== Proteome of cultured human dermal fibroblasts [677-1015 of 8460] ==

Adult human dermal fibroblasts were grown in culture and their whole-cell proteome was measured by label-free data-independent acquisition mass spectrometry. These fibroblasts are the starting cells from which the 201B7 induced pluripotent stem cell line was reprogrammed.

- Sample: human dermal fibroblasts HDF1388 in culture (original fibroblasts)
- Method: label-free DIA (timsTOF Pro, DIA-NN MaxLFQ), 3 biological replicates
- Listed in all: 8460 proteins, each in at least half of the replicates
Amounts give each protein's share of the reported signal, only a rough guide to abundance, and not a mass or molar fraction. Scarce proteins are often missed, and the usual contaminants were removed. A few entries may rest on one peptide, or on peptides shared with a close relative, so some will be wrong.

gene	protein name	share (ppm)	found in
ACTR1A	Alpha-centractin	330	3/3
ELAVL1	ELAV-like protein 1	320	3/3
GAA	Lysosomal alpha-glucosidase	320	3/3
SNAPIN	SNARE-associated protein Snapin	320	3/3
AIP	AH receptor-interacting protein	320	3/3
CARS1	Cysteine--tRNA ligase, cytoplasmic	320	3/3
RTRAF	RNA transcription, translation and transport factor protein	320	3/3
PDAP1	28 kDa heat- and acid-stable phosphoprotein	320	3/3
LRRC15	Leucine-rich repeat-containing protein 15	320	3/3
NAGK	N-acetyl-D-glucosamine kinase	320	3/3
EMD	Emerin	320	3/3
ATP5PB	ATP synthase peripheral stalk subunit b, mitochondrial	320	3/3
OAT	Ornithine aminotransferase, mitochondrial	320	3/3
MYH10	Myosin-10	320	3/3
ECHS1	Enoyl-CoA hydratase, mitochondrial	320	3/3
VASN	Vasorin	320	3/3
GNA11	Guanine nucleotide-binding protein subunit alpha-11	320	3/3
SCFD1	Sec1 family domain-containing protein 1	320	3/3
ADH1B	All-trans-retinol dehydrogenase [NAD(+)] ADH1B	320	3/3
U2AF2	Splicing factor U2AF 65 kDa subunit	320	3/3
DLST	Dihydrolipoyllysine-residue succinyltransferase component of 2-oxoglutarate dehydrogenase complex, mitochondrial	320	3/3
PSMC6	26S proteasome regulatory subunit 10B	320	3/3
ALDOC	Fructose-bisphosphate aldolase C	320	3/3
FAP	Prolyl endopeptidase FAP	320	3/3
PON2	Serum paraoxonase/arylesterase 2	320	3/3
PSMF1	Proteasome inhibitor PI31 subunit	320	3/3
PSMA7	Proteasome subunit alpha type-7	320	3/3
CD63	CD63 antigen	320	3/3
TNPO1	Transportin-1	320	3/3
MRPL21	Large ribosomal subunit protein bL21m	310	3/3
PA2G4	Proliferation-associated protein 2G4	310	3/3
LOX	Protein-lysine 6-oxidase	310	3/3
PPP1CA	Serine/threonine-protein phosphatase PP1-alpha catalytic subunit	310	3/3
SEC24D	Protein transport protein Sec24D	310	3/3
ARSA	Arylsulfatase A	310	3/3
EIF5A	Eukaryotic translation initiation factor 5A-1	310	3/3
STT3A	Dolichyl-diphosphooligosaccharide--protein glycosyltransferase subunit STT3A	310	3/3
BANF1	Barrier-to-autointegration factor	310	3/3
GNAI3	Guanine nucleotide-binding protein G(i) subunit alpha-3	310	3/3
TNKS1BP1	182 kDa tankyrase-1-binding protein	310	3/3
PSMD12	26S proteasome non-ATPase regulatory subunit 12	310	3/3
RAB2A	Ras-related protein Rab-2A	310	3/3
SRP9	Signal recognition particle 9 kDa protein	310	3/3
STRAP	Serine-threonine kinase receptor-associated protein	310	3/3
CRYZ	Quinone oxidoreductase	310	3/3
COPE	Coatomer subunit epsilon	310	3/3
SLC25A11	Mitochondrial 2-oxoglutarate/malate carrier protein	310	3/3
PRAF2	PRA1 family protein 2	300	3/3
PRKDC	DNA-dependent protein kinase catalytic subunit	300	3/3
SNRPE	Small nuclear ribonucleoprotein E	300	3/3
ERLIN2	Erlin-2	300	3/3
EFHD2	EF-hand domain-containing protein D2	300	3/3
NPC1	NPC intracellular cholesterol transporter 1	300	3/3
SARS1	Serine--tRNA ligase, cytoplasmic	300	3/3
SLC25A1	Tricarboxylate transport protein, mitochondrial	300	3/3
IGF2BP3	Insulin-like growth factor 2 mRNA-binding protein 3	300	3/3
HMGA1	High mobility group protein HMG-I/HMG-Y	300	3/3
CPNE1	Copine-1	300	3/3
DERL1	Derlin-1	300	3/3
COX5B	Cytochrome c oxidase subunit 5B, mitochondrial	300	3/3
RPS10	Small ribosomal subunit protein eS10	300	3/3
AKR7A2	Aflatoxin B1 aldehyde reductase member 2	300	3/3
MYBPC2	Myosin-binding protein C, fast-type	300	3/3
PRMT1	Protein arginine N-methyltransferase 1	300	3/3
PSMA6	Proteasome subunit alpha type-6	300	3/3
CAV2	Caveolin-2	300	3/3
C11orf68	UPF0696 protein C11orf68	300	3/3
ALYREF	THO complex subunit 4	300	3/3
PSMC1	26S proteasome regulatory subunit 4	300	3/3
GSTM3	Glutathione S-transferase Mu 3	300	3/3
SACM1L	Phosphatidylinositol-3-phosphatase SAC1	300	3/3
DBI	Acyl-CoA-binding protein	300	3/3
TM9SF3	Transmembrane 9 superfamily member 3	300	3/3
EPHX1	Epoxide hydrolase 1	300	3/3
TWF2	Twinfilin-2	300	3/3
HEBP1	Heme-binding protein 1	300	3/3
FHL1	Four and a half LIM domains protein 1	300	3/3
SEC61A1	Protein transport protein Sec61 subunit alpha isoform 1	300	3/3
SLC25A24	Mitochondrial adenyl nucleotide antiporter SLC25A24	290	3/3
ATP1B3	Sodium/potassium-transporting ATPase subunit beta-3	290	3/3
RAB23	Ras-related protein Rab-23	290	3/3
RNPEP	Aminopeptidase B	290	3/3
PAFAH1B1	Platelet-activating factor acetylhydrolase IB subunit beta	290	3/3
TMX3	Protein disulfide-isomerase TMX3	290	3/3
NCEH1	Neutral cholesterol ester hydrolase 1	290	3/3
EHD1	EH domain-containing protein 1	290	3/3
UGGT1	UDP-glucose:glycoprotein glucosyltransferase 1	290	3/3
KHSRP	Far upstream element-binding protein 2	290	3/3
ACAA1	3-ketoacyl-CoA thiolase, peroxisomal	290	3/3
USH2A	Usherin	290	3/3
ARL1	ADP-ribosylation factor-like protein 1	290	3/3
CDV3	Protein CDV3 homolog	290	3/3
TPD52L2	Tumor protein D54	290	3/3
PMM2	Phosphomannomutase 2	290	3/3
RAB18	Ras-related protein Rab-18	290	3/3
ARAP1	Arf-GAP with Rho-GAP domain, ANK repeat and PH domain-containing protein 1	290	3/3
CARHSP1	Calcium-regulated heat-stable protein 1	290	3/3
AP1B1	AP-1 complex subunit beta-1	290	3/3
PSMB6	Proteasome subunit beta type-6	290	3/3
GARS1	Glycine--tRNA ligase	290	3/3
GSS	Glutathione synthetase	290	3/3
NPTN	Neuroplastin	290	3/3
SELENBP1	Methanethiol oxidase	290	3/3
PDCD4	Programmed cell death protein 4	290	3/3
DPP3	Dipeptidyl peptidase 3	290	3/3
DECR1	2,4-dienoyl-CoA reductase [(3E)-enoyl-CoA-producing], mitochondrial	290	3/3
UFD1	Ubiquitin recognition factor in ER-associated degradation protein 1	290	3/3
IPO4	Importin-4	290	3/3
PPP1R12A	Protein phosphatase 1 regulatory subunit 12A	280	3/3
GSPT1	Eukaryotic peptide chain release factor GTP-binding subunit ERF3A	280	3/3
CASP6	Caspase-6	280	3/3
ATP6V1E1	V-type proton ATPase subunit E 1	280	3/3
OGDH	2-oxoglutarate dehydrogenase complex component E1	280	3/3
TMX1	Thioredoxin-related transmembrane protein 1	280	3/3
MGST3	Glutathione S-transferase 3, mitochondrial	280	3/3
GCN1	Stalled ribosome sensor GCN1	280	3/3
OXSR1	Serine/threonine-protein kinase OSR1	280	3/3
CNDP2	Cytosolic non-specific dipeptidase	280	3/3
PDIA5	Protein disulfide-isomerase A5	280	3/3
CRYL1	Lambda-crystallin homolog	280	3/3
RTCB	RNA-splicing ligase RtcB homolog	280	3/3
IGF2BP2	Insulin-like growth factor 2 mRNA-binding protein 2	280	3/3
ATP6V1A	V-type proton ATPase catalytic subunit A	280	3/3
PSMB5	Proteasome subunit beta type-5	280	3/3
PABPC4	Polyadenylate-binding protein 4	280	3/3
RRAS	Ras-related protein R-Ras	280	3/3
CNN3	Calponin-3	280	3/3
MAP2K1	Dual specificity mitogen-activated protein kinase kinase 1	280	3/3
PPP1CC	Serine/threonine-protein phosphatase PP1-gamma catalytic subunit	280	3/3
GLOD4	Glyoxalase domain-containing protein 4	280	3/3
COX4I1	Cytochrome c oxidase subunit 4 isoform 1, mitochondrial	280	3/3
HDGF	Hepatoma-derived growth factor	280	3/3
RDX	Radixin	280	3/3
IMPDH2	Inosine-5'-monophosphate dehydrogenase 2	280	3/3
ERP44	Endoplasmic reticulum resident protein 44	280	3/3
CSE1L	Exportin-2	280	3/3
SNX6	Sorting nexin-6	280	3/3
GBA1	Lysosomal acid glucosylceramidase	280	3/3
NAPA	Alpha-soluble NSF attachment protein	280	3/3
PDLIM4	PDZ and LIM domain protein 4	280	3/3
DAB2	Disabled homolog 2	280	3/3
DNAJA1	DnaJ homolog subfamily A member 1	280	3/3
KHDRBS1	KH domain-containing, RNA-binding, signal transduction-associated protein 1	270	3/3
SNRPD3	Small nuclear ribonucleoprotein Sm D3	270	3/3
NSDHL	Sterol-4-alpha-carboxylate 3-dehydrogenase, decarboxylating	270	3/3
ALDH1L2	Mitochondrial 10-formyltetrahydrofolate dehydrogenase	270	3/3
ABCE1	ATP-binding cassette sub-family E member 1	270	3/3
STX7	Syntaxin-7	270	3/3
MBNL1	Muscleblind-like protein 1	270	3/3
MTHFD1L	Monofunctional C1-tetrahydrofolate synthase, mitochondrial	270	3/3
SERPINE2	Glia-derived nexin	270	3/3
COPS3	COP9 signalosome complex subunit 3	270	3/3
GNB4	Guanine nucleotide-binding protein subunit beta-4	270	3/3
UFL1	E3 UFM1-protein ligase 1	270	3/3
NME2	Nucleoside diphosphate kinase B	270	3/3
PSMA3	Proteasome subunit alpha type-3	270	3/3
HNRNPUL2	Heterogeneous nuclear ribonucleoprotein U-like protein 2	270	3/3
NUTF2	Nuclear transport factor 2	270	3/3
FARSB	Phenylalanine--tRNA ligase beta subunit	270	3/3
PCMT1	Protein-L-isoaspartate(D-aspartate) O-methyltransferase	270	3/3
KARS1	Lysine--tRNA ligase	270	3/3
PPL	Periplakin	270	3/3
ATP6V1G1	V-type proton ATPase subunit G 1	270	3/3
NAP1L4	Nucleosome assembly protein 1-like 4	270	3/3
ACAA2	3-ketoacyl-CoA thiolase, mitochondrial	270	3/3
BZW1	eIF5-mimic protein 2	270	3/3
USP14	Ubiquitin carboxyl-terminal hydrolase 14	270	3/3
NDUFB9	NADH dehydrogenase [ubiquinone] 1 beta subcomplex subunit 9	270	3/3
MCM3	DNA replication licensing factor MCM3	270	3/3
MATR3	Matrin-3	260	3/3
FABP5	Fatty acid-binding protein 5	260	3/3
MARS1	Methionine--tRNA ligase, cytoplasmic	260	3/3
TM9SF2	Transmembrane 9 superfamily member 2	260	3/3
CEMIP	Cell migration-inducing and hyaluronan-binding protein	260	3/3
SDC2	Syndecan-2	260	3/3
MTCH2	Mitochondrial carrier homolog 2	260	3/3
EIF4G2	Eukaryotic translation initiation factor 4 gamma 2	260	3/3
SEC24C	Protein transport protein Sec24C	260	3/3
ILK	Scaffold protein ILK	260	3/3
INF2	Inverted formin-2	260	3/3
YIPF5	Protein YIPF5	260	3/3
GLG1	Golgi apparatus protein 1	260	3/3
C1QBP	Complement component 1 Q subcomponent-binding protein, mitochondrial	260	3/3
HGS	Hepatocyte growth factor-regulated tyrosine kinase substrate	260	3/3
PSMC4	26S proteasome regulatory subunit 6B	260	3/3
PITPNB	Phosphatidylinositol transfer protein beta isoform	260	3/3
PSMD7	26S proteasome non-ATPase regulatory subunit 7	260	3/3
COPZ1	Coatomer subunit zeta-1	260	3/3
WARS1	Tryptophan--tRNA ligase, cytoplasmic	260	3/3
NUDT21	Cleavage and polyadenylation specificity factor subunit 5	260	3/3
GOT1	Aspartate aminotransferase, cytoplasmic	260	3/3
MESD	LRP chaperone MESD	260	3/3
NOTCH2	Neurogenic locus notch homolog protein 2	260	3/3
SRPRB	Signal recognition particle receptor subunit beta	260	3/3
DDX39B	Spliceosome RNA helicase DDX39B	250	3/3
RAB6A	Ras-related protein Rab-6A	250	3/3
ABCF1	ATP-binding cassette sub-family F member 1	250	3/3
DYNLL1	Dynein light chain 1, cytoplasmic	250	3/3
DHX15	ATP-dependent RNA helicase DHX15	250	3/3
CNP	2',3'-cyclic-nucleotide 3'-phosphodiesterase	250	3/3
SRSF1	Serine/arginine-rich splicing factor 1	250	3/3
SDHA	Succinate dehydrogenase [ubiquinone] flavoprotein subunit, mitochondrial	250	3/3
LPP	Lipoma-preferred partner	250	3/3
MFGE8	Lactadherin	250	3/3
TXNL1	Thioredoxin-like protein 1	250	3/3
MLEC	Malectin	250	3/3
IDH3A	Isocitrate dehydrogenase [NAD] subunit alpha, mitochondrial	250	3/3
RAB1C	Putative Ras-related protein Rab-1C	250	2/3
FAM3C	Protein FAM3C	250	3/3
VAPA	Vesicle-associated membrane protein-associated protein A	250	3/3
PSMD8	26S proteasome non-ATPase regulatory subunit 8	250	3/3
OTUB1	Ubiquitin thioesterase OTUB1	250	3/3
ALDH18A1	Delta-1-pyrroline-5-carboxylate synthase	250	3/3
TARDBP	TAR DNA-binding protein 43	250	3/3
IPO7	Importin-7	250	3/3
CMBL	Carboxymethylenebutenolidase homolog	250	3/3
ASAH1	Acid ceramidase	250	3/3
ITGA5	Integrin alpha-5	250	3/3
SHMT2	Serine hydroxymethyltransferase, mitochondrial	250	3/3
EWSR1	RNA-binding protein EWS	250	3/3
DYNC1I2	Cytoplasmic dynein 1 intermediate chain 2	240	3/3
G3BP1	Ras GTPase-activating protein-binding protein 1	240	3/3
TRIP6	Thyroid receptor-interacting protein 6	240	3/3
GM2A	Ganglioside GM2 activator	240	3/3
SELENOI	Ethanolaminephosphotransferase 1	240	3/3
PSMD13	26S proteasome non-ATPase regulatory subunit 13	240	3/3
PURA	Transcriptional activator protein Pur-alpha	240	3/3
SNRPD1	Small nuclear ribonucleoprotein Sm D1	240	3/3
NME1	Nucleoside diphosphate kinase A	240	3/3
NSFL1C	NSFL1 cofactor p47	240	3/3
TPP2	Tripeptidyl-peptidase 2	240	3/3
TPR	Nucleoprotein TPR	240	3/3
CBR3	Carbonyl reductase [NADPH] 3	240	3/3
PSMD5	26S proteasome non-ATPase regulatory subunit 5	240	3/3
NIT2	Omega-amidase NIT2	240	3/3
SH3GL1	Endophilin-A2	240	3/3
AHSA1	Activator of 90 kDa heat shock protein ATPase homolog 1	240	3/3
ATP2B1	Plasma membrane calcium-transporting ATPase 1	240	3/3
DLD	Dihydrolipoyl dehydrogenase, mitochondrial	240	3/3
ATP6V1C1	V-type proton ATPase subunit C 1	240	3/3
CCT7	T-complex protein 1 subunit eta	240	3/3
NDUFS3	NADH dehydrogenase [ubiquinone] iron-sulfur protein 3, mitochondrial	230	3/3
LSM3	U6 snRNA-associated Sm-like protein LSm3	230	3/3
MAT2B	Methionine adenosyltransferase 2 subunit beta	230	3/3
AP3B1	AP-3 complex subunit beta-1	230	3/3
PPIC	Peptidyl-prolyl cis-trans isomerase C	230	3/3
ADK	Adenosine kinase	230	3/3
ITGA7	Integrin alpha-7	230	3/3
LRRN4CL	LRRN4 C-terminal-like protein	230	3/3
CYC1	Cytochrome c1, heme protein, mitochondrial	230	3/3
PFDN1	Prefoldin subunit 1	230	3/3
UNC45A	Protein unc-45 homolog A	230	3/3
PDGFRB	Platelet-derived growth factor receptor beta	230	3/3
LRPPRC	Leucine-rich PPR motif-containing protein, mitochondrial	230	3/3
NAGLU	Alpha-N-acetylglucosaminidase	230	3/3
MAP2K3	Dual specificity mitogen-activated protein kinase kinase 3	230	3/3
SCRN1	Secernin-1	230	3/3
CRABP2	Cellular retinoic acid-binding protein 2	230	3/3
PDCD5	Programmed cell death protein 5	230	3/3
GPX4	Phospholipid hydroperoxide glutathione peroxidase GPX4	230	3/3
CLDN11	Claudin-11	230	3/3
DDX5	Probable ATP-dependent RNA helicase DDX5	230	3/3
CRTAP	Cartilage-associated protein	230	3/3
RAI14	Ankycorbin	230	3/3
NAGA	Alpha-N-acetylgalactosaminidase	230	3/3
RAB14	Ras-related protein Rab-14	230	3/3
DNPH1	5-hydroxymethyl-dUMP N-hydrolase	230	3/3
SRSF7	Serine/arginine-rich splicing factor 7	230	3/3
ANP32A	Acidic leucine-rich nuclear phosphoprotein 32 family member A	230	3/3
EIF2S2	Eukaryotic translation initiation factor 2 subunit 2	230	3/3
PLOD3	Multifunctional procollagen lysine hydroxylase and glycosyltransferase LH3	230	3/3
SARNP	SAP domain-containing ribonucleoprotein	230	3/3
FTL	Ferritin light chain	230	3/3
PDHA1	Pyruvate dehydrogenase E1 component subunit alpha, somatic form, mitochondrial	230	3/3
HARS2	Histidine--tRNA ligase, mitochondrial	230	3/3
EIF4B	Eukaryotic translation initiation factor 4B	230	3/3
OXCT1	Succinyl-CoA:3-ketoacid coenzyme A transferase 1, mitochondrial	230	3/3
ATOX1	Copper transport protein ATOX1	230	3/3
CACYBP	Calcyclin-binding protein	230	3/3
ANP32B	Acidic leucine-rich nuclear phosphoprotein 32 family member B	230	3/3
ACP1	Low molecular weight phosphotyrosine protein phosphatase	230	3/3
EEF1E1	Eukaryotic translation elongation factor 1 epsilon-1	230	3/3
EZR	Ezrin	230	3/3
HS1BP3	HCLS1-binding protein 3	230	3/3
CPNE3	Copine-3	230	3/3
CHMP4B	Charged multivesicular body protein 4b	230	3/3
TMOD3	Tropomodulin-3	220	3/3
ATP6V1B2	V-type proton ATPase subunit B, brain isoform	220	3/3
CNN1	Calponin-1	220	3/3
ITGA2	Integrin alpha-2	220	3/3
SFXN3	Sideroflexin-3	220	3/3
SF3B2	Splicing factor 3B subunit 2	220	3/3
PAFAH1B3	Platelet-activating factor acetylhydrolase IB subunit alpha1	220	3/3
HLA-C	HLA class I histocompatibility antigen, C alpha chain	220	3/3
AK3	GTP:AMP phosphotransferase AK3, mitochondrial	220	3/3
LARS1	Leucine--tRNA ligase, cytoplasmic	220	3/3
NNT	NAD(P) transhydrogenase, mitochondrial	220	3/3
RAB32	Ras-related protein Rab-32	220	3/3
RRAGC	Ras-related GTP-binding protein C	220	3/3
NOP58	Nucleolar protein 58	220	3/3
SFXN1	Sideroflexin-1	220	3/3
EIF3F	Eukaryotic translation initiation factor 3 subunit F	220	3/3
ATP5F1D	ATP synthase F(1) complex subunit delta, mitochondrial	220	3/3
EIF5	Eukaryotic translation initiation factor 5	220	3/3
LAMC1	Laminin subunit gamma-1	220	3/3
HIBADH	3-hydroxyisobutyrate dehydrogenase, mitochondrial	220	3/3
RAB3B	Ras-related protein Rab-3B	220	3/3
TP53I3	Quinone oxidoreductase PIG3	220	3/3
PGM1	Phosphoglucomutase-1	220	3/3
ARPC4	Actin-related protein 2/3 complex subunit 4	220	3/3
FAM114A1	Protein NOXP20	220	3/3
MAN2B1	Lysosomal alpha-mannosidase	220	3/3
APPL2	DCC-interacting protein 13-beta	220	3/3
NUDT5	ADP-sugar pyrophosphatase	220	3/3
CALD1	Caldesmon	220	3/3
HEBP2	Heme-binding protein 2	220	3/3
AP3S1	AP-3 complex subunit sigma-1	220	3/3
PLOD2	Procollagen-lysine,2-oxoglutarate 5-dioxygenase 2	220	3/3
SRSF9	Serine/arginine-rich splicing factor 9	220	3/3
XPNPEP1	Xaa-Pro aminopeptidase 1	220	3/3
FBLN5	Fibulin-5	210	3/3
USO1	General vesicular transport factor p115	210	3/3
EGFR	Epidermal growth factor receptor	210	3/3
PARVA	Alpha-parvin	210	3/3
PTGR1	Prostaglandin reductase 1	210	3/3
BRD10	Uncharacterized bromodomain-containing protein 10	210	3/3
RO60	RNA-binding protein RO60	210	3/3
STAT2	Signal transducer and activator of transcription 2	210	3/3
PSMD3	26S proteasome non-ATPase regulatory subunit 3	210	3/3
MAPK3	Mitogen-activated protein kinase 3	210	3/3
GLIPR2	Golgi-associated plant pathogenesis-related protein 1	210	3/3
TSN	Translin	210	3/3
TBCA	Tubulin-specific chaperone A	210	3/3
NEU1	Sialidase-1	210	3/3
STUB1	E3 ubiquitin-protein ligase CHIP	210	3/3
P4HA1	Prolyl 4-hydroxylase subunit alpha-1	210	3/3
TMA7	Translation machinery-associated protein 7	210	3/3
PREP	Prolyl endopeptidase	210	3/3
PCNP	PEST proteolytic signal-containing nuclear protein	210	3/3